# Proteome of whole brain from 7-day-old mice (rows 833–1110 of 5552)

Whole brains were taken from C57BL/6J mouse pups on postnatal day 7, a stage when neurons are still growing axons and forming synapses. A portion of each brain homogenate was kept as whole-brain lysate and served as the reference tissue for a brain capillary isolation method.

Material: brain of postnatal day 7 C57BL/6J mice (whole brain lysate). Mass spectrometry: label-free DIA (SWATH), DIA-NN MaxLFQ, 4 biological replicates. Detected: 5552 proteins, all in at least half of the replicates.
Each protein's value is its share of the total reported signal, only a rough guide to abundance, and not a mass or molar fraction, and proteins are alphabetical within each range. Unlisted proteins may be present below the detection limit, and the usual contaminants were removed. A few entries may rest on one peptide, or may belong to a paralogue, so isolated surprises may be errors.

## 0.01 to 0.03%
Gene name,Protein id
Acaa2,Q8BWT1
Acad9,Q8JZN5
Acadsb,Q9DBL1
Acot1/Acot2,O55137
Acox1,Q9R0H0
Acp1,Q9D358
Actr2,P61161
Adam23,Q9R1V7
Add2/Add1,Q9QYB8
Afp,P02772
Agap3,Q8VHH5
Ahcy,P50247
Ak2,Q9WTP6
Akap7,Q7TN79
Akr1b1,P45376
Aldh1a1/Aldh2/Aldh1a2/…,P24549
Aldh1b1,Q9CZS1
Aldh6a1,Q9EQ20
Alg2,Q9DBE8
Ank3/Ank2,G5E8K5
Anks1a,P59672
Anxa2,P07356
Ap1m1,P35585
Ap3b2,Q9JME5
Apoo,Q9DCZ4
App,P12023
Arhgap1,Q5FWK3
Arhgap22,Q8BL80
Arl3,Q9WUL7
Atad1,Q9D5T0
Atad3a,Q925I1
Atp2b3,Q0VF55
Atp5mj,P56379
Atxn10,P28658
Auh,Q9JLZ3
Bax,Q07813
Bin1,O08539
Bri3bp,Q8BXV2
Btf3l4,Q9CQH7
Bzw1,Q9CQC6
Cab39,Q06138
Cacybp,Q9CXW3
Calb2,Q08331
Calu,O35887
Camk2d,Q6PHZ2
Cbx5,Q61686
Cd81,P35762
Celf1/Celf2,P28659
Celf2,Q9Z0H4
Cenpv,Q9CXS4
Chchd3,Q9CRB9
Chchd6,Q91VN4
Chmp4b,Q9D8B3
Ckap4,Q8BMK4
Clasp1/Clasp2,Q80TV8
Clip2,Q9Z0H8
Clptm1,Q8VBZ3
Col1a2,Q01149
Comt,O88587
Copa,Q8CIE6
Copb1,Q9JIF7
Cox6a1,P43024
Cpq,Q9WVJ3
Cse1l,Q9ERK4
Cspg5,Q71M36
Ctbp1/Ctbp2,O88712
Ctsd,P18242
Cyb5a,P56395
Cyp51a1,Q8K0C4
Cyrib,Q921M7
Dad1,P61804
Dars1,Q922B2
Dcakd,Q8BHC4
Ddx1,Q91VR5
Ddx6,P54823
Dhcr7,O88455
Diras1,Q91Z61
Dnajc11,Q5U458
Dnmt3a,O88508
Dync1i2,O88487
Ehd1,Q9WVK4
Ehd3/Ehd1,Q9QXY6
Eif2s1,Q6ZWX6
Eif2s3x,Q9Z0N1
Eif3a,P23116
Eif3b,Q8JZQ9
Eif3c,Q8R1B4
Eif4b,Q8BGD9
Epb41l3,Q9WV92
Ephb3/Ephb4/Ephb2/…,P54754
Epm2aip1,Q8VEH5
Eprs1,Q8CGC7
Erc2/Erc1,Q6PH08
Erlin2,Q8BFZ9
Erp44,Q9D1Q6
Etfa,Q99LC5
Ezr/Msn/Rdx,P26040
Fdps,Q920E5
Fkbp3,Q62446
G3bp2/G3bp1,P97379
Gdap1l1,Q8VE33
Get1,Q8K0D7
Glg1,Q61543
Glrx3,Q9CQM9
Gls,D3Z7P3
Gmfb,Q9CQI3
Gpsm1,Q6IR34
Gpx4,O70325
Grb2,Q60631
Grm5,Q3UVX5
Gstm6/Gstm1,O35660
H2ac21,Q64522
Hadha,Q8BMS1
Has1,Q61647
Hmga1,P17095
Hmgb2/Hmgb1,P30681
Hnrnpm,Q9D0E1
Hnrnpul2,Q00PI9
Hpcal4,Q8BGZ1
Hras,Q61411
Hsdl1,Q8BTX9
Hspa4l/Hspa4/Hsph1,P48722
Igsf21,Q7TNR6
Igsf8,Q8R366
Ilf3,Q9Z1X4
Impa1,O55023
Ipo7,Q9EPL8
Irgq,Q8VIM9
Itpa,Q9D892
Kctd12,Q6WVG3
Kiaa1549,Q68FD9
Klc1,O88447
Klc2/Klc4,O88448
Lamp1,P11438
Lancl2,Q9JJK2
Letm1,Q9Z2I0
Lmna,P48678
Lrpap1,P55302
Lrpprc,Q6PB66
Map4,P27546
Map6,Q7TSJ2
Marchf5,Q3KNM2
Mark3/Mark2/Mark4/…,Q03141
Mcu,Q3UMR5
Mpdu1,Q9R0Q9
Mtdh,Q80WJ7
Mtnd5,P03921
Myh9,Q8VDD5
Myl12b/Myl9,Q3THE2
Mylk2,Q8VCR8
Naca,P70670
Napa,Q9DB05
Ncln,Q8VCM8
Ndrg4,Q8BTG7
Ndufa11,Q9D8B4
Ndufa8,Q9DCJ5
Ndufb2,Q9CPU2
Ndufb7,Q9CR61
Ndufs7,Q9DC70
Ndufs8,Q8K3J1
Nedd4/Nedd4l,P46935
Nipsnap2,O55126
Nln,Q91YP2
Nop56,Q9D6Z1
Nrgn,P60761
Nt5dc3,Q3UHB1
Nudc,O35685
Nudt21,Q9CQF3
Nudt3,Q9JI46
Nudt4/Nudt3,Q8R2U6
Ociad1,Q9CRD0
Ogdhl,E9Q7L0
Ola1,Q9CZ30
Pak1/Pak3/Pak2,O88643
Pals2,Q9JLB0
Pc,Q05920
Pcdh1,Q8CFX3
Pdia4,P08003
Pdxp,P60487
Pfdn6,Q03958
Pfkm,P47857
Phyhipl,Q8BGT8
Plpp3,Q99JY8
Plppr3,Q7TPB0
Por,P37040
Ppid,Q9CR16
Ppp2ca,P63330
Ppp2r2a/Ppp2r2c,Q6P1F6
Praf2,Q9JIG8
Prep,Q9QUR6
Prkcb,P68404
Prkcsh,O08795
Prpf19,Q99KP6
Prxl2a,Q9CYH2
Psat1,Q99K85
Psmb3,Q9R1P1
Psmb4,P99026
Psmb5,O55234
Psmb7,P70195
Psmc3,O88685
Psmc6,P62334
Psmd11,Q8BG32
Psmd2,Q8VDM4
Psmd4,O35226
Psmd6,Q99JI4
Pspc1,Q8R326
Ptpa,P58389
Rab3b,Q9CZT8
Rab3c,P62823
Rabl3,Q9D4V7
Rala/Ralb,P63321
Ranbp1,P34022
Rbbp4/Rbbp7,Q60972
Rbm3,O89086
Rbmxl1,Q91VM5
Rheb,Q921J2
Rhot1,Q8BG51
Rpl36a,P83882
Rpl37a,P61514
Rps29,P62274
Scamp1,Q8K021
Scamp5,Q9JKD3
Scg2,Q03517
Sdhc,Q9CZB0
Sec11a,Q9R0P6
Sec61g,P60060
Septin2,P42208
Septin9,Q80UG5
Sf3b3,Q921M3
Sfxn5,Q925N0
Sgta,Q8BJU0
Sh3bgrl,Q9JJU8
Sh3gl2,Q62420
Slc17a7/Slc17a6,Q3TXX4
Slc1a4,O35874
Slc25a20,Q9Z2Z6
Slc2a3,P32037
Slc32a1,O35633
Slc6a1,P31648
Sncb,Q91ZZ3
Snrpd1,P62315
Sptb/Sptbn1,P15508
Src/Hck/Lyn/…,P05480
Sri,Q6P069
Ssb,P32067
Ssr4,Q62186
St13,Q99L47
Stx7,O70439
Syngap1/Dab2ip,F6SEU4
Syngr1,O55100
Synj1,Q8CHC4
Tbca,P48428
Tbcb,Q9D1E6
Tfg,Q9Z1A1
Tfrc,Q62351
Timm10,P62073
Tmem11,Q8BK08
Tmem167a,Q9CR64
Tmem33,Q9CR67
Tmx2,Q9D710
Tpm4,Q6IRU2
Tpt1,P63028
Trappc1,Q5NCF2
Trim28,Q62318
Trim46,Q7TNM2
Tsn,Q62348
Ttr,P07309
Txndc12,Q9CQU0
Ube2d2,P62838
Ube2m,P61082
Ubqln2,Q9QZM0
Ubr4,A2AN08
Ufm1,P61961
Uqcr11,Q9CPX8
Usp14,Q9JMA1
Usp9x,P70398
Wars1,P32921
Xpnpep1,Q6P1B1